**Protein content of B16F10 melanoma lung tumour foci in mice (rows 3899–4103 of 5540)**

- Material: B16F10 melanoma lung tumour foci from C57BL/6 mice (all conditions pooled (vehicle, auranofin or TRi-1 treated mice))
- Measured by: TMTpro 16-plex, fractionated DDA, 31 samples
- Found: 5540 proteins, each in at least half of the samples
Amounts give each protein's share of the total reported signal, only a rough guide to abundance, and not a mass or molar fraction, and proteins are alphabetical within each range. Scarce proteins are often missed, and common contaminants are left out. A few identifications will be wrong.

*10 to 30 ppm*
- Phospholipid-transporting ATPase ABCA3 (Abca3)
- Acyl-coenzyme A thioesterase 8 (Acot8)
- Aminoacylase-1 (Acy1)
- Acylphosphatase-2 (Acyp2)
- Disintegrin and metalloproteinase domain-containing protein 9 (Adam9)
- ADAMTS-like protein 4 (Adamtsl4)
- Aldo-keto reductase family 1 member C18 (Akr1c18)
- Polyunsaturated fatty acid lipoxygenase ALOX12 (Alox12)
- Ankyrin repeat and SAM domain-containing protein 1A (Anks1a)
- Anthrax toxin receptor 2 (Antxr2)
- Annexin A9 (Anxa9)
- AP-3 complex subunit sigma-1 (Ap3s1)
- ADP-ribosylation factor-like protein 15 (Arl15)
- Damage-control phosphatase ARMT1 (Armt1)
- Cysteine protease ATG4B (Atg4b)
- Polyamine-transporting ATPase 13A2 (Atp13a2)
- Beta-1,4 N-acetylgalactosaminyltransferase 1 (B4galnt1)
- BAR/IMD domain-containing adapter protein 2 (Baiap2)
- Branched-chain-amino-acid aminotransferase, cytosolic (Bcat1)
- Breakpoint cluster region protein (Bcr)
- BolA-like protein 1 (Bola1)
- Lys-63-specific deubiquitinase BRCC36 (Brcc3)
- BRO1 domain-containing protein BROX (Brox)
- Carbonic anhydrase 3 (Ca3)
- Carbonic anhydrase 9 (Ca9)
- Chromobox protein homolog 1 (Cbx1)
- Coiled-coil and C2 domain-containing protein 1A (Cc2d1a)
- Girdin (Ccdc88a)
- Cingulin-like protein 1 (Cgnl1)
- Chitinase domain-containing protein 1 (Chid1)
- Cyclin-dependent kinases regulatory subunit 2 (Cks2)
- Chloride channel CLIC-like protein 1 (Clcc1)
- Citramalyl-CoA lyase, mitochondrial (Clybl)
- CCR4-NOT transcription complex subunit 10 (Cnot10)
- CCR4-NOT transcription complex subunit 9 (Cnot9)
- Conserved oligomeric Golgi complex subunit 8 (Cog8)
- Ubiquinone biosynthesis protein COQ9, mitochondrial (Coq9)
- CST complex subunit CTC1 (Ctc1)
- CTP synthase 2 (Ctps2)
- Protein CutA (Cuta)
- Lariat debranching enzyme (Dbr1)
- DDB1- and CUL4-associated factor 13 (Dcaf13)
- Diacylglycerol kinase zeta (Dgkz)
- Dihydroorotate dehydrogenase (quinone), mitochondrial (Dhodh)
- Dehydrogenase/reductase SDR family member 13 (Dhrs13)
- Dimethyladenosine transferase (Dimt1)
- Dynein axonemal assembly factor 10 (Dnaaf10)
- DnaJ homolog subfamily B member 12 (Dnajb12)
- DnaJ homolog subfamily C member 5 (Dnajc5)
- Dedicator of cytokinesis protein 4 (Dock4)
- Dr1-associated corepressor (Drap1)
- Dual specificity protein phosphatase 23 (Dusp23)
- 3-beta-hydroxysteroid-Delta(8),Delta(7)-isomerase (Ebp)
- Elongator complex protein 2 (Elp2)
- Endoplasmic reticulum-Golgi intermediate compartment protein 3 (Ergic3)
- Exocyst complex component 3-like protein 4 (Exoc3l4)
- Exosome complex component RRP4 (Exosc2)
- Exosome complex component RRP40 (Exosc3)
- Exosome complex component RRP43 (Exosc8)
- Exostosin-like 2 (Extl2)
- 40-kDa huntingtin-associated protein (F8a1)
- Fanconi anemia group I protein homolog (Fanci)
- F-box only protein 6 (Fbxo6)
- L-fucose kinase (Fcsk)
- Alpha-ketoglutarate-dependent dioxygenase FTO (Fto)
- Glutamine amidotransferase-like class 1 domain-containing protein 1 (Gatd1)
- Lysophospholipase D GDPD1 (Gdpd1)
- Guanine nucleotide-binding protein subunit beta-4 (Gnb4)
- GPI-anchor transamidase component GPAA1 (Gpaa1)
- Histone H1t (H1-6)
- E3 ubiquitin-protein ligase HACE1 (Hace1)
- Histone deacetylase 2 (Hdac2)
- Hemicentin-1 (Hmcn1)
- High mobility group protein 20A (Hmg20a)
- Integrator complex subunit 11 (Ints11)
- Importin-8 (Ipo8)
- Interferon regulatory factor 3 (Irf3)
- Intersectin-1 (Itsn1)
- Transcription factor JunD (Jund/Jun)
- KN motif and ankyrin repeat domain-containing protein 4 (Kank4)
- Kelch repeat and BTB domain-containing protein 11 (Kbtbd11)
- Kinesin-like protein KIF3B (Kif3b)
- L-2-hydroxyglutarate dehydrogenase, mitochondrial (L2hgdh)
- RNA polymerase-associated protein LEO1 (Leo1)
- Galectin-related protein (Lgalsl)
- Lipoprotein lipase (Lpl)
- Protein LSM14 homolog B (Lsm14b)
- Lysosomal-trafficking regulator (Lyst)
- Melanoma-associated antigen D1 (Maged1)
- Mitogen-activated protein kinase kinase kinase 5 (Map3k5)
- Mitogen-activated protein kinase kinase kinase kinase 1 (Map4k1)
- Mitogen-activated protein kinase 9 (Mapk9/Mapk10)
- MAP/microtubule affinity-regulating kinase 3 (Mark3)
- Membrane-bound acylglycerophosphatidylinositol O-acyltransferase MBOAT7 (Mboat7)
- Mediator of DNA damage checkpoint protein 1 (Mdc1)
- Alpha-1,6-mannosyl-glycoprotein 2-beta-N-acetylglucosaminyltransferase (Mgat2)
- Alpha-1,3-mannosyl-glycoprotein 4-beta-N-acetylglucosaminyltransferase B (Mgat4b)
- Ubiquitin carboxyl-terminal hydrolase MINDY-3 (Mindy3)
- Muskelin (Mkln1)
- Matrix metalloproteinase-9 (Mmp9)
- Multimerin-2 (Mmrn2)
- Mortality factor 4-like protein 1 (Morf4l1)
- Mannose-P-dolichol utilization defect 1 protein (Mpdu1)
- Mitochondrial inner membrane protein Mpv17 (Mpv17)
- Small ribosomal subunit protein uS11m (Mrps11)
- Microtubule cross-linking factor 1 (Mtcl1)
- Phosphatidylinositol-3-phosphate phosphatase MTMR1 (Mtmr1)
- Poly(A) RNA polymerase, mitochondrial (Mtpap)
- N-acetylglucosamine-1-phosphodiester alpha-N-acetylglucosaminidase (Nagpa)
- RNA cytidine acetyltransferase (Nat10)
- Neurobeachin-like protein 2 (Nbeal2)
- Neurochondrin (Ncdn)
- Nuclear receptor coactivator 5 (Ncoa5)
- Glycylpeptide N-tetradecanoyltransferase 2 (Nmt2)
- Nucleolar protein 14 (Nop14)
- Nuclear receptor-binding protein (Nrbp1)
- Nucleoporin p58/p45 (Nup58)
- OTU domain-containing protein 4 (Otud4)
- Prolyl 3-hydroxylase 3 (P3h3)
- Poly(A)-specific ribonuclease PARN (Parn)
- Dual 3',5'-cyclic-AMP and -GMP phosphodiesterase 11A (Pde11a)
- cGMP-inhibited 3',5'-cyclic phosphodiesterase 3A (Pde3a)
- Protein pelota homolog (Pelo)
- 1-phosphatidylinositol 3-phosphate 5-kinase (Pikfyve)
- Type 2 phosphatidylinositol 4,5-bisphosphate 4-phosphatase (Pip4p2)
- Pirin (Pir)
- Plakophilin-4 (Pkp4)
- RING-type E3 ubiquitin-protein ligase PPIL2 (Ppil2)
- Protein phosphatase 1 regulatory subunit 14C (Ppp1r14c)
- Nuclear inhibitor of protein phosphatase 1 (Ppp1r8)
- Phosphatidylinositol 3,4,5-trisphosphate-dependent Rac exchanger 1 protein (Prex1)
- Phosphatidylinositol 3,4,5-trisphosphate-dependent Rac exchanger 2 protein (Prex2)
- Protein kinase C eta type (Prkch/Prkce)
- Receptor-type tyrosine-protein phosphatase alpha (Ptpra)
- Protein tyrosine phosphatase receptor type C-associated protein (Ptprcap)
- 6-pyruvoyl tetrahydrobiopterin synthase (Pts)
- Pumilio homolog 3 (Pum3)
- PX domain-containing protein kinase-like protein (Pxk)
- UPF0598 protein C8orf82 homolog (Q8VE95)
- UPF0235 protein C15orf40 homolog (Q9CRC3)
- Protein Njmu-R1 (Q9CYI0)
- Ras-related protein Rab-6B (Rab6b)
- Ral GTPase-activating protein subunit beta (Ralgapb)
- RNA guanine-N7 methyltransferase activating subunit (Ramac)
- RNA-binding protein 5 (Rbm5)
- RNA-binding motif, single-stranded-interacting protein 2 (Rbms2)
- Retinol dehydrogenase 14 (Rdh14)
- Transcription factor p65 (Rela)
- Regulator of G-protein signaling 10 (Rgs10)
- Regulator of G-protein signaling 3 (Rgs3)
- E3 ubiquitin-protein ligase RNF14 (Rnf14)
- E3 ubiquitin-protein ligase BRE1A (Rnf20)
- mRNA-capping enzyme (Rngtt)
- Protein rogdi homolog (Rogdi)
- Ribulose-phosphate 3-epimerase (Rpe)
- Ribose-5-phosphate isomerase (Rpia)
- Ribosomal protein S6 kinase alpha-4 (Rps6ka4)
- Protein S100-G (S100g)
- Protein SAAL1 (Saal1)
- Scavenger receptor class F member 2 (Scarf2)
- Thioredoxin reductase-like selenoprotein T (Selenot)
- Septin-6 (Septin6)
- Plasma protease C1 inhibitor (Serping1)
- Sphingosine-1-phosphate phosphatase 1 (Sgpp1)
- Single Ig IL-1-related receptor (Sigirr)
- NAD-dependent protein deacylase sirtuin-5, mitochondrial (Sirt5)
- Sickle tail protein (Skt)
- Natural resistance-associated macrophage protein 2 (Slc11a2)
- Solute carrier family 25 member 35 (Slc25a35)
- Schlafen family member 5 (Slfn5)
- SWI/SNF-related matrix-associated actin-dependent regulator of chromatin subfamily A member 2 (Smarca2)
- Transcription factor SOX-10 (Sox10)
- Msx2-interacting protein (Spen)
- Signal peptide peptidase-like 2A (Sppl2a)
- S1 RNA-binding domain-containing protein 1 (Srbd1)
- RNA polymerase II subunit A C-terminal domain phosphatase SSU72 (Ssu72)
- Signal transducer and activator of transcription 5A (Stat5a)
- Steryl-sulfatase (Sts)
- Formylglycine-generating enzyme (Sumf1)
- Sulfite oxidase, mitochondrial (Suox)
- TBC1 domain family member 5 (Tbc1d5)
- Thrombospondin-3 (Thbs3)
- THO complex subunit 6 homolog (Thoc6)
- Mitochondrial import inner membrane translocase subunit Tim17-A (Timm17a)
- Metalloproteinase inhibitor 1 (Timp1)
- Transmembrane emp24 domain-containing protein 1 (Tmed1)
- Transmembrane protein 176B (Tmem176b)
- EKC/KEOPS complex subunit Tprkb (Tprkb)
- Tetraspanin-14 (Tspan14)
- UDP-N-acetylhexosamine pyrophosphorylase (Uap1)
- Ubiquitin carboxyl-terminal hydrolase 24 (Usp24)
- Vesicle-associated membrane protein 2 (Vamp2)
- Vitamin K epoxide reductase complex subunit 1-like protein 1 (Vkorc1l1)
- Vacuolar ATPase assembly protein VMA22 (Vma22)
- von Willebrand factor A domain-containing protein 1 (Vwa1)
- Actin nucleation-promoting factor WAS (Was)
- WD repeat and FYVE domain-containing protein 3 (Wdfy3)
- WD repeat-containing protein 18 (Wdr18)
- WAS/WASL-interacting protein family member 3 (Wipf3)
- ATPase WRNIP1 (Wrnip1)
- Xaa-Pro aminopeptidase 2 (Xpnpep2)
- Protein YIPF4 (Yipf4)
- Zinc finger protein-like 1 (Zfpl1)
- Zinc finger matrin-type protein 2 (Zmat2)
- Zinc finger protein 706 (Znf706)